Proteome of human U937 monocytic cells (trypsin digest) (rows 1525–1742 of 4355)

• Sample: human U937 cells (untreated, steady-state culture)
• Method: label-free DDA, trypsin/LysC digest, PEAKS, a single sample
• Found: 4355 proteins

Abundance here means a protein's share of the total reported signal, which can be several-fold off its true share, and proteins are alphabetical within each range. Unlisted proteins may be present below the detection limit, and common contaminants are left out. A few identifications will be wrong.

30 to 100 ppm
• AAGAB Alpha- and gamma-adaptin-binding protein p34
• ABRAXAS2 BRISC complex subunit Abraxas 2
• ACOT9 Acyl-coenzyme A thioesterase 9, mitochondrial
• ACOX3 Peroxisomal acyl-coenzyme A oxidase 3
• ACTN1 Alpha-actinin-1
• ADK Adenosine kinase
• ADRM1 Proteasomal ubiquitin receptor ADRM1
• AP1M1 AP-1 complex subunit mu-1
• ARIH2 E3 ubiquitin-protein ligase ARIH2
• ASH2L Set1/Ash2 histone methyltransferase complex subunit ASH2
• ASL Argininosuccinate lyase
• ATP11C Phospholipid-transporting ATPase IG
• ATP13A1 Endoplasmic reticulum transmembrane helix translocase
• ATP6V1C1 V-type proton ATPase subunit C 1
• AUP1 Lipid droplet-regulating VLDL assembly factor AUP1
• AZU1 Azurocidin
• BAZ1A Bromodomain adjacent to zinc finger domain protein 1A
• BCAT2 Branched-chain-amino-acid aminotransferase, mitochondrial
• BLM RecQ-like DNA helicase BLM
• CAB39 Calcium-binding protein 39
• CARM1 Histone-arginine methyltransferase CARM1
• CCDC6 Coiled-coil domain-containing protein 6
• CCNB1 G2/mitotic-specific cyclin-B1
• CD151 CD151 antigen
• CD33 Myeloid cell surface antigen CD33
• CD47 Leukocyte surface antigen CD47
• CDC73 Parafibromin
• CHAF1B Chromatin assembly factor 1 subunit B
• CHEK1 Serine/threonine-protein kinase Chk1
• CHTOP Chromatin target of PRMT1 protein
• CLEC11A C-type lectin domain family 11 member A
• CLPB Mitochondrial disaggregase
• CLPP ATP-dependent Clp protease proteolytic subunit, mitochondrial
• CLYBL Citramalyl-CoA lyase, mitochondrial
• CNOT7 CCR4-NOT transcription complex subunit 7
• COA6 Cytochrome c oxidase assembly factor 6 homolog
• COPS5 COP9 signalosome complex subunit 5
• CPD Carboxypeptidase D
• CRKL Crk-like protein
• CSNK2A2 Casein kinase II subunit alpha'
• CSTF3 Cleavage stimulation factor subunit 3
• CTDSPL2 CTD small phosphatase-like protein 2
• CTSH Pro-cathepsin H
• CUL1 Cullin-1
• CWC15 Spliceosome-associated protein CWC15 homolog
• CYB5B Cytochrome b5 type B
• CYB5R3 NADH-cytochrome b5 reductase 3
• CYCS Cytochrome c
• DBR1 Lariat debranching enzyme
• DCK Deoxycytidine kinase
• DDX41 Probable ATP-dependent RNA helicase DDX41
• DDX50 ATP-dependent RNA helicase DDX50
• DHCR24 Delta(24)-sterol reductase
• DHFR Dihydrofolate reductase
• DIDO1 Death-inducer obliterator 1
• DNPH1 5-hydroxymethyl-dUMP N-hydrolase
• DOK2 Docking protein 2
• DOK3 Docking protein 3
• EFL1 Elongation factor-like GTPase 1
• EIF4A2 Eukaryotic initiation factor 4A-II
• EIF4EBP1 Eukaryotic translation initiation factor 4E-binding protein 1
• EIF4G1 Eukaryotic translation initiation factor 4 gamma 1
• ELOB Elongin-B
• EMC2 ER membrane protein complex subunit 2
• EPHX1 Epoxide hydrolase 1
• ERI1 3'-5' exoribonuclease 1
• ERO1A ERO1-like protein alpha
• EXOSC7 Exosome complex component RRP42
• FAF1 FAS-associated factor 1
• FAM3C Protein FAM3C
• FAM50A Protein FAM50A
• FCGRT IgG receptor FcRn large subunit p51
• GAR1 H/ACA ribonucleoprotein complex subunit 1
• GFM1 Elongation factor G, mitochondrial
• GLA Alpha-galactosidase A
• GLE1 mRNA export factor GLE1
• GNAI3 Guanine nucleotide-binding protein G(i) subunit alpha-3
• GNG12 Guanine nucleotide-binding protein G(I)/G(S)/G(O) subunit gamma-12
• GNPNAT1 Glucosamine 6-phosphate N-acetyltransferase
• GOLGA3 Golgin subfamily A member 3
• GYG1 Glycogenin-1
• HEBP2 Heme-binding protein 2
• HNRNPUL1 Heterogeneous nuclear ribonucleoprotein U-like protein 1
• HPCAL1 Hippocalcin-like protein 1
• HYPK Huntingtin-interacting protein K
• ILK Scaffold protein ILK
• IPO7 Importin-7
• IQGAP2 Ras GTPase-activating-like protein IQGAP2
• LAGE3 EKC/KEOPS complex subunit LAGE3
• LAIR1 Leukocyte-associated immunoglobulin-like receptor 1
• LAMTOR1 Ragulator complex protein LAMTOR1
• LARP4B La-related protein 4B
• LNPEP Leucyl-cystinyl aminopeptidase
• LSM14B Protein LSM14 homolog B
• LSS Lanosterol synthase
• LTV1 Protein LTV1 homolog
• LZIC Protein LZIC
• MCTS1 Malignant T-cell-amplified sequence 1
• MDN1 Midasin
• MECR Enoyl-[acyl-carrier-protein] reductase, mitochondrial
• MFAP1 Microfibrillar-associated protein 1
• MGST1 Microsomal glutathione S-transferase 1
• MGST3 Glutathione S-transferase 3, mitochondrial
• MPC2 Mitochondrial pyruvate carrier 2
• MPHOSPH10 U3 small nucleolar ribonucleoprotein protein MPP10
• MRPL19 Large ribosomal subunit protein bL19m
• MRPS25 Small ribosomal subunit protein mS25
• MRPS26 Small ribosomal subunit protein mS26
• MSRA Mitochondrial peptide methionine sulfoxide reductase
• MT1F Metallothionein-1F
• MTMR14 Phosphatidylinositol-3,5-bisphosphate 3-phosphatase MTMR14
• MYG1 MYG1 exonuclease
• NAA25 N-alpha-acetyltransferase 25, NatB auxiliary subunit
• NBN Nibrin
• NCLN BOS complex subunit NCLN
• NDUFA12 NADH dehydrogenase [ubiquinone] 1 alpha subcomplex subunit 12
• NDUFB7 NADH dehydrogenase [ubiquinone] 1 beta subcomplex subunit 7
• NIPSNAP3A Protein NipSnap homolog 3A
• NOL11 Nucleolar protein 11
• NOL6 Nucleolar protein 6
• NRDC Nardilysin
• NUDCD3 NudC domain-containing protein 3
• NUP35 Nucleoporin NUP35
• NUP54 Nucleoporin p54
• OGT UDP-N-acetylglucosamine--peptide N-acetylglucosaminyltransferase 110 kDa subunit
• PAAF1 Proteasomal ATPase-associated factor 1
• PACSIN3 Protein kinase C and casein kinase substrate in neurons protein 3
• PAFAH1B2 Platelet-activating factor acetylhydrolase IB subunit alpha2
• PARVG Gamma-parvin
• PAXX Protein PAXX
• PBRM1 Protein polybromo-1
• PDCD10 Programmed cell death protein 10
• PDHX Pyruvate dehydrogenase protein X component, mitochondrial
• PDXDC1 Pyridoxal-dependent decarboxylase domain-containing protein 1
• PLCB2 1-phosphatidylinositol 4,5-bisphosphate phosphodiesterase beta-2
• PLEKHO2 Pleckstrin homology domain-containing family O member 2
• PLK1 Serine/threonine-protein kinase PLK1
• PNO1 RNA-binding protein PNO1
• POLR1E DNA-directed RNA polymerase I subunit RPA49
• PPIF Peptidyl-prolyl cis-trans isomerase F, mitochondrial
• PPIL1 Peptidyl-prolyl cis-trans isomerase-like 1
• PPIL4 Peptidyl-prolyl cis-trans isomerase-like 4
• PPP1CB Serine/threonine-protein phosphatase PP1-beta catalytic subunit
• PPP2R5D Serine/threonine-protein phosphatase 2A 56 kDa regulatory subunit delta isoform
• PPP3R1 Calcineurin subunit B type 1
• PRKAR1A cAMP-dependent protein kinase type I-alpha regulatory subunit
• PRKRA Interferon-inducible double-stranded RNA-dependent protein kinase activator A
• PROCR Endothelial protein C receptor
• PRTN3 Myeloblastin
• PSPC1 Paraspeckle component 1
• PSPH Phosphoserine phosphatase
• PTGS1 Prostaglandin G/H synthase 1
• PYCR2 Pyrroline-5-carboxylate reductase 2
• QTRT1 Queuine tRNA-ribosyltransferase catalytic subunit 1
• RAB21 Ras-related protein Rab-21
• RAB8B Ras-related protein Rab-8B
• RABL6 Rab-like protein 6
• RAP1GDS1 Rap1 GTPase-GDP dissociation stimulator 1
• RBMXL2 RNA-binding motif protein, X-linked-like-2
• RIOX2 Ribosomal oxygenase 2
• RNF20 E3 ubiquitin-protein ligase BRE1A
• RNF5 E3 ubiquitin-protein ligase RNF5
• RPS27L Ribosomal protein eS27-like
• RPS6KA3 Ribosomal protein S6 kinase alpha-3
• RTN4 Reticulon-4
• SBNO1 Protein strawberry notch homolog 1
• SCFD1 Sec1 family domain-containing protein 1
• SEC24C Protein transport protein Sec24C
• SEMA4D Semaphorin-4D
• SF3B5 Splicing factor 3B subunit 5
• SH3KBP1 SH3 domain-containing kinase-binding protein 1
• SHOC2 Leucine-rich repeat protein SHOC-2
• SIGLEC7 Sialic acid-binding Ig-like lectin 7
• SIPA1 Signal-induced proliferation-associated protein 1
• SLC29A1 Equilibrative nucleoside transporter 1
• SLC2A1 Solute carrier family 2, facilitated glucose transporter member 1
• SLC43A3 Equilibrative nucleobase transporter 1
• SMC5 Structural maintenance of chromosomes protein 5
• SNW1 SNW domain-containing protein 1
• SNX3 Sorting nexin-3
• SPTBN1 Spectrin beta chain, non-erythrocytic 1
• SRSF2 Serine/arginine-rich splicing factor 2
• STEAP3 Metalloreductase STEAP3
• STK39 STE20/SPS1-related proline-alanine-rich protein kinase
• STRBP Spermatid perinuclear RNA-binding protein
• SURF6 Surfeit locus protein 6
• TARS2 Threonine--tRNA ligase, mitochondrial
• TBXAS1 Thromboxane-A synthase
• THOC1 THO complex subunit 1
• THOC5 THO complex subunit 5
• THOC6 THO complex subunit 6
• TIMM8B Mitochondrial import inner membrane translocase subunit Tim8 B
• TMEM214 Transmembrane protein 214
• TMPO Lamina-associated polypeptide 2, isoform alpha
• TNPO3 Transportin-3
• TRMT1L tRNA (guanine(27)-N(2))-dimethyltransferase
• TTC4 Tetratricopeptide repeat protein 4
• TUBGCP3 Gamma-tubulin complex component 3
• TXLNG Gamma-taxilin
• UAP1L1 UDP-N-acetylhexosamine pyrophosphorylase-like protein 1
• UBAP2L Ubiquitin-associated protein 2-like
• UBE2O (E3-independent) E2 ubiquitin-conjugating enzyme
• UBL4A Ubiquitin-like protein 4A
• USP9X Ubiquitin carboxyl-terminal hydrolase 9X
• UTP6 U3 small nucleolar RNA-associated protein 6 homolog
• VAC14 Protein VAC14 homolog
• VARS2 Valine--tRNA ligase, mitochondrial
• VCPIP1 Deubiquitinating protein VCPIP1
• VPS16 Vacuolar protein sorting-associated protein 16 homolog
• VPS33B Vacuolar protein sorting-associated protein 33B
• WDR74 WD repeat-containing protein 74
• WTAP Pre-mRNA-splicing regulator WTAP
• XPOT Exportin-T
• XRCC1 DNA repair protein XRCC1
• YTHDF3 YTH domain-containing family protein 3
• ZNF326 DBIRD complex subunit ZNF326
• ZNF598 E3 ubiquitin-protein ligase ZNF598
• ZNF638 Zinc finger protein 638